== Gallus gallus KRT8, IF rod domain-containing protein ==

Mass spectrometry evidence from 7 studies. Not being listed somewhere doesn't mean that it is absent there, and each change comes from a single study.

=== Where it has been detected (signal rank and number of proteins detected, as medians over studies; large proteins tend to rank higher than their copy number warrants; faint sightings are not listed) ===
  midbrain | #310 of 5800 (1 study)
  liver | #470 of 5300 (1 study)
  bursa of Fabricius (Gallus gallus with Reticuloendotheliosis virus) | #820 of 5600 (1 study)
  brain | #2200 of 6300 (1 study)

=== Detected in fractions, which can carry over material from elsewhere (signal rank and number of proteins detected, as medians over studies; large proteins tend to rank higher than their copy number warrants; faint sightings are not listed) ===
  DT40 cells, chromatin | #580 of 4200 (1 study)

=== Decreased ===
  chondrogenic micromass cultures from chicken embryonic limb bud chondroprogenitor cells | day 15 vs day 1 of chondrogenic culture | 1.8-fold (n=3)
  chondrogenic micromass cultures from chicken embryonic limb bud chondroprogenitor cells | day 6 vs day 1 of chondrogenic culture | 2.5-fold (n=3)

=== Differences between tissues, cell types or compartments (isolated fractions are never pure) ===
  Gallus gallus embryo cells | migrasomes (collagen) vs cell body | 4.2-fold lower (n=3)
  Gallus gallus embryo cells | migrasomes (trypsin) vs cell body | 3.7-fold lower (n=2)